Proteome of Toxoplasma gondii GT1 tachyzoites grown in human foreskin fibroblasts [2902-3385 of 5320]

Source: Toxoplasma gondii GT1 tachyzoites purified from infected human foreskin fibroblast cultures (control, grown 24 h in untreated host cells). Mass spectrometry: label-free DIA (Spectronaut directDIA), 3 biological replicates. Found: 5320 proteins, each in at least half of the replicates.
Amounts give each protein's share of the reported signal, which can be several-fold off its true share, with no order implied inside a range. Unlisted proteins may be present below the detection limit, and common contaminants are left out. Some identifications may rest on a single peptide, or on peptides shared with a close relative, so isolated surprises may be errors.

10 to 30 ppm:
  TGGT1_200370, prenyltransferase and squalene oxidase repeat-containing protein
  TGGT1_201120, ELMO/CED-12 family protein
  TGGT1_202020
  TGGT1_202170, hypothetical protein
  TGGT1_202220, hypothetical protein
  TGGT1_202230, histone deacetylase HDAC5
  TGGT1_202350, putative 50S ribosomal protein L21
  TGGT1_202510, multi-pass transmembrane protein
  TGGT1_202810, TIM14 protein
  TGGT1_202850, ATP-binding domain-containing protein
  TGGT1_203080, RNA recognition motif-containing protein
  TGGT1_203180, leucine rich repeat-containing protein
  TGGT1_203730, hypothetical protein
  TGGT1_203910, TBC domain-containing protein
  TGGT1_204100, eIF2 kinase IF2K-C
  TGGT1_204350, hypothetical protein
  TGGT1_204390, hypothetical protein
  TGGT1_204410, endonuclease/exonuclease/phosphatase family protein
  TGGT1_204550, hypothetical protein
  TGGT1_205330, hypothetical protein
  TGGT1_205562, hypothetical protein
  TGGT1_205650, AP2 domain transcription factor AP2VIIa-3
  TGGT1_205750, histone deacetylase complex subunit Sin3
  TGGT1_206340, hypothetical protein
  TGGT1_207120, Sad1/UNC family protein
  TGGT1_207150, SAG-related sequence SRS49C
  TGGT1_207920, hypothetical protein
  TGGT1_207930, phosphatidylethanolamine-binding protein
  TGGT1_208070, inositol polyphosphate kinase
  TGGT1_208340, hypothetical protein
  TGGT1_208510, hypothetical protein
  TGGT1_208710, DNA/RNA non-specific endonuclease
  TGGT1_209120, hypothetical protein
  TGGT1_209790, radical SAM domain-containing protein
  TGGT1_210380, hypothetical protein
  TGGT1_210390, WD domain, G-beta repeat-containing protein
  TGGT1_210430, DnaJ domain-containing protein
  TGGT1_210781, ubiquitin carboxyl-terminal hydrolase
  TGGT1_210820, hypothetical protein
  TGGT1_211240, putative peptidyl-tRNA hydrolase
  TGGT1_211300, putative DUF74 family protein
  TGGT1_211340, hypothetical protein
  TGGT1_211350, CBS domain-containing protein
  TGGT1_211470, Fcf2 pre-rRNA processing protein
  TGGT1_211720, AP2 domain transcription factor AP2IV-5
  TGGT1_211850, hypothetical protein
  TGGT1_212410, dense granule protein GRA11
  TGGT1_212800, hypothetical protein
  TGGT1_212990, hypothetical protein
  TGGT1_213060, WD domain, G-beta repeat-containing protein
  TGGT1_213420, RAP domain-containing protein
  TGGT1_213830, putative Ufm1-conjugating enzyme 1
  TGGT1_214150, putative mitochondrial inner membrane translocase subunit TIM17
  TGGT1_214170, hypothetical protein
  TGGT1_214520, general transcription factor IIH polypeptide 4 GTF2H4
  TGGT1_214800, hypothetical protein
  TGGT1_214810, hypothetical protein
  TGGT1_214830, hypothetical protein
  TGGT1_215020, hypothetical protein
  TGGT1_215170, putative serine/threonine-protein phosphatase 2A catalytic subunit beta isoform
  TGGT1_215250, thiamin pyrophosphokinase, catalytic domain-containing protein
  TGGT1_215300, hypothetical protein
  TGGT1_215680, SAG-related sequence SRS18
  TGGT1_215730, putative Gas41
  TGGT1_215890, hypothetical protein
  TGGT1_216240, hypothetical protein
  TGGT1_216435, hypothetical protein
  TGGT1_216560, methyltransferase domain-containing protein
  TGGT1_216660, hypothetical protein
  TGGT1_216750, Paf1/RNA polymerase II complex component LEO1
  TGGT1_216780, hypothetical protein
  TGGT1_217550, hypothetical protein
  TGGT1_217560, DNA-directed RNA polymerase II RPB10
  TGGT1_217780, Sec20 protein
  TGGT1_217850, Sucrose-6F-phosphate phosphohydrolase
  TGGT1_218358, zinc knuckle domain-containing protein
  TGGT1_219240, Peptidyl-tRNA hydrolase PTH2 domain-containing protein
  TGGT1_219290, putative F-actin-capping protein subunit beta
  TGGT1_219600, hypothetical protein
  TGGT1_219738, hypothetical protein
  TGGT1_220230A, leucine rich repeat-containing protein
  TGGT1_220390, hypothetical protein
  TGGT1_220450, ribonuclease HI protein
  TGGT1_220880, hypothetical protein
  TGGT1_221330, DNA gyrase/topoisomerase IV, A subunit domain-containing protein
  TGGT1_221390, hypothetical protein
  TGGT1_221460, phosphoglycerate mutase family protein
  TGGT1_221700, hypothetical protein
  TGGT1_221720, hypothetical protein
  TGGT1_222192, hypothetical protein
  TGGT1_222240, hypothetical protein
  TGGT1_222290, LSM domain-containing protein
  TGGT1_222710, putative IMP-specific 5'-nucleotidase 1
  TGGT1_222960, SCY kinase-related protein (incomplete catalytic triad)
  TGGT1_223080, hypothetical protein
  TGGT1_223130, hypothetical protein
  TGGT1_223150, START domain-containing protein
  TGGT1_223580, mediator complex subunit MED4
  TGGT1_223668, LYAR-type C2HC zinc finger protein
  TGGT1_223672, 3'(2'),5'-bisphosphate nucleotidase
  TGGT1_223855, RNA recognition motif-containing protein
  TGGT1_224000, hypothetical protein
  TGGT1_224160, hypothetical protein
  TGGT1_224480, putative cell-cycle-associated protein kinase CLK
  TGGT1_224490, polyprenyl synthetase superfamily protein
  TGGT1_224650, mRNA capping enzyme, beta chain protein
  TGGT1_224860, putative exosome component 2
  TGGT1_224990, hypothetical protein
  TGGT1_225010, hypothetical protein
  TGGT1_225090, hypothetical protein
  TGGT1_225230, hypothetical protein
  TGGT1_225420, histidine triad domain-containing protein
  TGGT1_225450, hypothetical protein
  TGGT1_225500, hypothetical protein
  TGGT1_225840, hypothetical protein
  TGGT1_225910, hypothetical protein
  TGGT1_225960, STE kinase
  TGGT1_226470, hypothetical protein
  TGGT1_226520, hypothetical protein
  TGGT1_226560, zinc finger (CCCH type) motif-containing protein
  TGGT1_226850, TBC domain-containing protein
  TGGT1_226900, hypothetical protein
  TGGT1_226990, hypothetical protein
  TGGT1_227410, hypothetical protein
  TGGT1_227980, hypothetical protein
  TGGT1_228070, hypothetical protein
  TGGT1_228180, putative cytochrome C oxidase assembly factor COX15
  TGGT1_228330, NLI interacting factor family phosphatase
  TGGT1_229020, putative cell-cycle-associated protein kinase CDK
  TGGT1_229290, kelch repeat-containing protein
  TGGT1_229450, hypothetical protein
  TGGT1_229620, hypothetical protein
  TGGT1_229740, hypothetical protein
  TGGT1_229770, hypothetical protein
  TGGT1_229780, GHMP kinase, N-terminal domain-containing protein
  TGGT1_229900, hypothetical protein
  TGGT1_230440, CHY zinc finger domain-containing protein
  TGGT1_230490, phosphatidylinositol-4-phosphate 5-kinase
  TGGT1_230570, transporter, major facilitator family protein
  TGGT1_230705, hypothetical protein
  TGGT1_230880, hypothetical protein
  TGGT1_230920, adaptor complexes medium subunit family protein
  TGGT1_230980, myosin I
  TGGT1_230990, hypothetical protein
  TGGT1_231150, hypothetical protein
  TGGT1_231370, phospholipase, patatin family protein
  TGGT1_231750, hypothetical protein
  TGGT1_231930, hypothetical protein
  TGGT1_232550, hypothetical protein
  TGGT1_232760, protein phosphatase inhibitor IPP2
  TGGT1_233030, gliding-associated protein GAP70
  TGGT1_233130, nucleoside transporter protein
  TGGT1_233410, Sof1 family domain-containing protein
  TGGT1_233430, hypothetical protein
  TGGT1_233870, hypothetical protein
  TGGT1_234250, hypothetical protein
  TGGT1_234350, hypothetical protein
  TGGT1_234390, hypothetical protein
  TGGT1_234410, transporter, small conductance mechanosensitive ion channel (MscS) family protein
  TGGT1_234510, ankyrin repeat-containing protein
  TGGT1_234950, protein kinase (incomplete catalytic triad)
  TGGT1_234990, hypothetical protein
  TGGT1_235730, hypothetical protein
  TGGT1_235750, ULK kinase
  TGGT1_235905, putative ribonuclease z
  TGGT1_236160, hypothetical protein
  TGGT1_236220, PCI domain-containing protein
  TGGT1_236240, Tyrosine kinase-like (TKL) protein
  TGGT1_236530, DUF298 domain-containing protein
  TGGT1_237200, sphingolipid delta 4 desaturase/c-4 hydroxylase protein des2 family protein
  TGGT1_237870, FYVE zinc finger domain-containing protein
  TGGT1_237890, calcium-dependent protein kinase CDPK4
  TGGT1_239020, ABC transporter transmembrane region domain-containing protein
  TGGT1_239510, hypothetical protein
  TGGT1_239770, alveolin domain containing intermediate filament IMC11
  TGGT1_240050, hypothetical protein
  TGGT1_240380, hypothetical protein
  TGGT1_240450, Maf family protein
  TGGT1_240850, WD domain, G-beta repeat-containing protein
  TGGT1_241820, putative membrane protein
  TGGT1_242240, rhoptry kinase family protein ROP19A
  TGGT1_242260, hypothetical protein
  TGGT1_242320, B-box zinc finger domain-containing protein
  TGGT1_242435, hypothetical protein
  TGGT1_242700, hypothetical protein
  TGGT1_242790A, putative trichohyalin
  TGGT1_243310, hypothetical protein
  TGGT1_243510, OTU family cysteine protease
  TGGT1_243780, hypothetical protein
  TGGT1_244040, HEAT repeat-containing protein
  TGGT1_244350, DnaJ domain-containing protein
  TGGT1_244530, hypothetical protein
  TGGT1_244840, zinc knuckle domain-containing protein
  TGGT1_244870B, putative quinone oxidoreductase
  TGGT1_245510, phospholipid-translocating P-type ATPase, flippase subfamily protein
  TGGT1_246060, DNA-dependent RNA polymerase
  TGGT1_246178, hypothetical protein
  TGGT1_246690, alpha amylase, catalytic domain-containing protein
  TGGT1_246930, calmodulin CAM1
  TGGT1_247580, glutaredoxin domain-containing protein
  TGGT1_247730, AP2 domain transcription factor AP2XII-5
  TGGT1_247780, hypothetical protein
  TGGT1_247960, hypothetical protein
  TGGT1_248180, hypothetical protein
  TGGT1_248270, zinc finger (CCCH type) motif-containing protein
  TGGT1_248520, hypothetical protein
  TGGT1_248720, hypothetical protein
  TGGT1_248940, hypothetical protein
  TGGT1_248950, carrier superfamily protein
  TGGT1_249010, hypothetical protein
  TGGT1_249340, hypothetical protein
  TGGT1_249350, esterase/lipase/thioesterase domain-containing protein
  TGGT1_249440, hypothetical protein
  TGGT1_249550, hypothetical protein
  TGGT1_249910, putative mitochondria-associated granulocyte macrophage CSF signaling molecule
  TGGT1_250010, Sad1 / UNC family protein
  TGGT1_250330, hypothetical protein
  TGGT1_250730, putative 60S ribosomal protein L7-B
  TGGT1_250740, Yip1 domain-containing protein
  TGGT1_250790, hypothetical protein
  TGGT1_251460, hypothetical protein
  TGGT1_252270, L1P family of ribosomal protein
  TGGT1_252480, hypothetical protein
  TGGT1_253310, hypothetical protein
  TGGT1_253330, Rhoptry kinase family protein
  TGGT1_253640, hypothetical protein
  TGGT1_253800, putative ribosomal protein L15
  TGGT1_253810, hypothetical protein
  TGGT1_253950, putative protein fam50a
  TGGT1_254050, optic atrophy 3 protein (opa3) protein
  TGGT1_254260, COX19 cytochrome c oxidase assembly family protein
  TGGT1_254280, DNA-directed RNA polymerase III RPC9
  TGGT1_254660, ankyrin repeat-containing protein
  TGGT1_254710, serine esterase (DUF676) protein
  TGGT1_255180, ubiquitin carboxyl-terminal hydrolase
  TGGT1_255650, DHHC zinc finger domain-containing protein
  TGGT1_255660, EF hand domain-containing protein
  TGGT1_255870, WD domain, G-beta repeat-containing protein
  TGGT1_257030, hypothetical protein
  TGGT1_257170, hypothetical protein
  TGGT1_257300, hypothetical protein
  TGGT1_257310, hypothetical protein
  TGGT1_257520, synaptobrevin protein
  TGGT1_257580, hypothetical protein
  TGGT1_257710, actin-like protein ALP 5
  TGGT1_257730, putative methionine aminopeptidase, type i
  TGGT1_258110, N-acetylglucosaminylphosphatidylinositol deacetylase
  TGGT1_258380, elongation factor p (ef-p) kow family domain-containing protein
  TGGT1_258420, hypothetical protein
  TGGT1_258640, adenylate kinase superfamily protein
  TGGT1_258690, 5-aminolevulinic acid synthase domain-containing protein
  TGGT1_258850, hypothetical protein
  TGGT1_258940, acylphosphatase family protein
  TGGT1_258980, hypothetical protein
  TGGT1_258990, bromodomain-containing protein
  TGGT1_259560, endonuclease/exonuclease/phosphatase family protein
  TGGT1_259870, hypothetical protein
  TGGT1_260230, hypothetical protein
  TGGT1_260420, HEC/Ndc80p family protein
  TGGT1_260610, methyltransferase
  TGGT1_261260A, histone lysine demethylase JMJD6a
  TGGT1_261260B, histone lysine demethylase JMJD6a
  TGGT1_261400, hypothetical protein
  TGGT1_261410, protein-tyrosine-phosphatase
  TGGT1_261470, putative U6 snRNA-associated Sm family protein LSm6
  TGGT1_262410, WD domain, G-beta repeat-containing protein
  TGGT1_262420, AP2 domain transcription factor APVIIb-1/ADA2-B
  TGGT1_262520, putative cyclophilin
  TGGT1_262700, tetratricopeptide repeat-containing protein
  TGGT1_262930, hypothetical protein
  TGGT1_263450, hypothetical protein
  TGGT1_263480, sodium/hydrogen exchanger 3 protein
  TGGT1_263740, ABC transporter transmembrane region domain-containing protein
  TGGT1_264050, ubiquitin-conjugating enzyme subfamily protein
  TGGT1_264160, DEAD/DEAH box helicase domain-containing protein
  TGGT1_264220, hypothetical protein
  TGGT1_264710, bucentaur or craniofacial development domain-containing protein
  TGGT1_264950, hypothetical protein
  TGGT1_265000, phosphotransferase enzyme family protein
  TGGT1_265240, hypothetical protein
  TGGT1_265500, chloride transporter, chloride channel (ClC) family protein
  TGGT1_265770, hypothetical protein
  TGGT1_265830, phosphodiesterase/alkaline phosphatase D family protein
  TGGT1_265850, hypothetical protein
  TGGT1_266372, hypothetical protein
  TGGT1_267040, hypothetical protein
  TGGT1_267090, hypothetical protein
  TGGT1_267360, histone deacetylase
  TGGT1_267370, kinesin motor domain-containing protein
  TGGT1_267440, RING zinc finger protein
  TGGT1_267510, hypothetical protein
  TGGT1_267700, hypothetical protein
  TGGT1_267730, hypothetical protein
  TGGT1_267750, hypothetical protein
  TGGT1_268290, DEAD/DEAH box helicase domain-containing protein
  TGGT1_268320, hypothetical protein
  TGGT1_268600, DNA polymerase epsilon subunit B protein
  TGGT1_268690, hypothetical protein
  TGGT1_268770, dual specificity phosphatase, catalytic domain-containing protein
  TGGT1_269140, transport protein particle component, Bet3 domain-containing protein
  TGGT1_269480, adaptor complexes medium subunit family protein
  TGGT1_269740, R3H domain-containing protein
  TGGT1_269940, zinc finger motif, C2HC5-type protein
  TGGT1_270140, putative splicing factor DIM1
  TGGT1_270370, putative clathrin assembly protein AP19
  TGGT1_270750, hypothetical protein
  TGGT1_270810, hypothetical protein
  TGGT1_271120, endonuclease/exonuclease/phosphatase family protein
  TGGT1_271280, putative 60S ribosome subunit biogenesis protein NIP7
  TGGT1_271610, pyrroline-5-carboxylate reductase
  TGGT1_271910, DnaJ domain-containing protein
  TGGT1_271935, hypothetical protein
  TGGT1_271990, hypothetical protein
  TGGT1_272000, hypothetical protein
  TGGT1_272040, WD domain, G-beta repeat-containing protein
  TGGT1_272340, hypothetical protein
  TGGT1_272420, putative phosphatidylcholine-sterol O-acyltransferase
  TGGT1_272770, hypothetical protein
  TGGT1_273030, phosphoglycerate mutase family protein
  TGGT1_273150, zinc finger, C3HC4 type (RING finger) domain-containing protein
  TGGT1_273360, ABC transporter transmembrane region domain-containing protein
  TGGT1_273430, SAM-dependent methyltransferase
  TGGT1_273540, putative phosphatidylserine synthase
  TGGT1_273730, phospholipase, patatin family protein
  TGGT1_273920, putative aldose reductase
  TGGT1_274050, hypothetical protein
  TGGT1_274150, hypothetical protein
  TGGT1_275430, hypothetical protein
  TGGT1_275610, protein kinase, other
  TGGT1_276110, cytochrome b5 family heme/steroid binding domain-containing protein
  TGGT1_277740, zinc finger, C3HC4 type (RING finger) domain-containing protein
  TGGT1_277895, ubiquitin carboxyl-terminal hydrolase
  TGGT1_278020, hypothetical protein
  TGGT1_278470, hypothetical protein
  TGGT1_278510, protein phosphatase 2C domain-containing protein
  TGGT1_278640, MIZ/SP-RING zinc finger domain-containing protein
  TGGT1_278770, hypothetical protein
  TGGT1_279360, hypothetical protein
  TGGT1_280780, dihydrouridine synthase (dus) protein
  TGGT1_281545, eukaryotic initiation factor 3, gamma subunit protein
  TGGT1_281570, hypothetical protein
  TGGT1_281900, SET domain containing lysine methyltransferase KMTox
  TGGT1_282040, hypothetical protein
  TGGT1_282090, hypothetical protein
  TGGT1_283520, hypothetical protein
  TGGT1_283720, phosphotyrosyl phosphate activator (ptpa) protein
  TGGT1_285500, hypothetical protein
  TGGT1_285520, RNA cap guanine-N2 methyltransferase
  TGGT1_285830, hypothetical protein
  TGGT1_285860, SAG-related sequence SRS20C
  TGGT1_285895, AP2 domain transcription factor AP2V-2
  TGGT1_285970, putative 30S ribosomal protein S5
  TGGT1_286050, hypothetical protein
  TGGT1_286260, tetratricopeptide repeat-containing protein
  TGGT1_286270, hypothetical protein
  TGGT1_286410, hypothetical protein
  TGGT1_286690, DNA/RNA-binding protein KIN17 domain-containing protein
  TGGT1_286800, hypothetical protein
  TGGT1_287970, hypothetical protein
  TGGT1_288030, hypothetical protein
  TGGT1_288250, hypothetical protein
  TGGT1_288620, Erv1 / Alr family protein
  TGGT1_288700, RecF/RecN/SMC N terminal domain-containing protein
  TGGT1_289180, putative thioredoxin family redox-active protein
  TGGT1_289710, AP2 domain transcription factor AP2IX-5
  TGGT1_289990, hypothetical protein
  TGGT1_290650, hypothetical protein
  TGGT1_290870, patched family protein
  TGGT1_291020, myosin head (motor domain) domain-containing protein
  TGGT1_292190, hypothetical protein
  TGGT1_293370, histone arginine methyltransferase PRMT2
  TGGT1_293700, WD domain, G-beta repeat-containing protein
  TGGT1_293820, calpain family cysteine protease domain-containing protein
  TGGT1_294190, enoyl-CoA hydratase/isomerase family protein
  TGGT1_294340, hypothetical protein
  TGGT1_294380, PP-loop domain-containing protein
  TGGT1_294780, hypothetical protein
  TGGT1_294930, leucine rich repeat-containing protein
  TGGT1_295010, DEAD/DEAH box helicase domain-containing protein
  TGGT1_295080, hypothetical protein
  TGGT1_295450, sjoegren syndrome nuclear autoantigen 1 family protein
  TGGT1_295620, hypothetical protein
  TGGT1_297330, hypothetical protein
  TGGT1_297760, hypothetical protein
  TGGT1_297840, DNA primase, large subunit
  TGGT1_297870, hypothetical protein
  TGGT1_297900, hypothetical protein
  TGGT1_298030, putative Ubiquinol-cytochrome c chaperone
  TGGT1_299970, tetratricopeptide repeat-containing protein
  TGGT1_300290, SNARE domain-containing protein
  TGGT1_301010, putative serine/threonine protein phosphatase
  TGGT1_301130, hypothetical protein
  TGGT1_301380, elongation factor Tu GTP binding domain-containing protein
  TGGT1_301480A, hypothetical protein
  TGGT1_304460, zinc finger, C3HC4 type (RING finger) domain-containing protein
  TGGT1_304470, putative oxidoreductase
  TGGT1_304490, hypothetical protein
  TGGT1_304640, hypothetical protein
  TGGT1_304910, hypothetical protein
  TGGT1_305190, CorA family Mg2+ transporter protein
  TGGT1_305320, mRNA capping enzyme
  TGGT1_305470, hypothetical protein
  TGGT1_305490, programmed cell death protein 2, c-terminal domain-containing protein
  TGGT1_305540, hypothetical protein
  TGGT1_305600, hypothetical protein
  TGGT1_305920, endonuclease III family 1 protein
  TGGT1_306195, hypothetical protein
  TGGT1_306270, hypothetical protein
  TGGT1_306300, hypothetical protein
  TGGT1_306310, RecF/RecN/SMC N terminal domain-containing protein
  TGGT1_306390, hypothetical protein
  TGGT1_306430, hypothetical protein
  TGGT1_306600, RNA recognition motif-containing protein
  TGGT1_306630, tRNA methyltransferase complex GCD14 subunit protein
  TGGT1_306640, hypothetical protein
  TGGT1_307020, hypothetical protein
  TGGT1_307830, hypothetical protein
  TGGT1_308060, hypothetical protein
  TGGT1_309170, TAF7-like RNA polymerase II TAF7L
  TGGT1_309380
  TGGT1_309870, hypothetical protein
  TGGT1_309910, hypothetical protein
  TGGT1_309960B, hypothetical protein
  TGGT1_310330, hypothetical protein
  TGGT1_310350, PGAP1 family protein
  TGGT1_310802, CRAL/TRIO domain-containing protein
  TGGT1_311150, hypothetical protein
  TGGT1_311250, hypothetical protein
  TGGT1_311625, WD domain, G-beta repeat-containing protein
  TGGT1_311770, hypothetical protein
  TGGT1_311880, hypothetical protein
  TGGT1_311905, hypothetical protein
  TGGT1_312400, putative exosomal 3'-5' exoribonuclease complex subunit
  TGGT1_312500, hypothetical protein
  TGGT1_312520, tRNA dimethylallyltransferase
  TGGT1_312580, hypothetical protein
  TGGT1_312660, hypothetical protein
  TGGT1_312820, hypothetical protein
  TGGT1_312960, hypothetical protein
  TGGT1_313350, hypothetical protein
  TGGT1_313590A, hypothetical protein
  TGGT1_313665, hypothetical protein
  TGGT1_313700, hypothetical protein
  TGGT1_313930, transmembrane protein
  TGGT1_313960, ribosomal protein L19 protein
  TGGT1_314042, putative cytochrome c1 heme lyase
  TGGT1_314260, hypothetical protein
  TGGT1_314280, AAR2 protein
  TGGT1_314418, clathrin adaptor complex small chain family protein
  TGGT1_314460, hypothetical protein
  TGGT1_314470, hypothetical protein
  TGGT1_314500, subtilisin SUB2
  TGGT1_314700, hypothetical protein
  TGGT1_314850, hypothetical protein
  TGGT1_315290, hypothetical protein
  TGGT1_315950, zinc finger, C3HC4 type (RING finger) domain-containing protein
  TGGT1_316280, transporter, major facilitator family protein
  TGGT1_316470, hypothetical protein
  TGGT1_316490, hypothetical protein
  TGGT1_316570A, hypothetical protein
  TGGT1_316700, uridine kinase
  TGGT1_318210, hypothetical protein
  TGGT1_318370, hypothetical protein
  TGGT1_318390, hypothetical protein
  TGGT1_318400, hypothetical protein
  TGGT1_318480, SWI2/SNF2-containing protein RAD5
  TGGT1_318490, hypothetical protein
  TGGT1_318720, pyridoxal phosphate enzyme, YggS family protein
  TGGT1_318880, hypothetical protein
  TGGT1_319610, eIF2 kinase IF2K-D (incomplete catalytic triad)
  TGGT1_319650, 3' exoribonuclease family, domain 1 domain-containing protein
  TGGT1_320015, hypothetical protein
  TGGT1_320040, CHORD protein
  TGGT1_320120, diadenosine tetraphosphatase family protein
  TGGT1_320160B, hypothetical protein
  TGGT1_320200, SAG-related sequence SRS16A
  TGGT1_320230, SAG-related sequence SRS15C
  TGGT1_320588, glycosyl hydrolases family 35 protein
  TGGT1_320610, hypothetical protein
  TGGT1_321540, hypothetical protein
  TGGT1_322000, myosin-light-chain kinase
  TGGT1_410610, hypothetical protein
  TGGT1_410650, tubulin-binding cofactor A
  TGGT1_411770, putative IgA-specific serine endopeptidase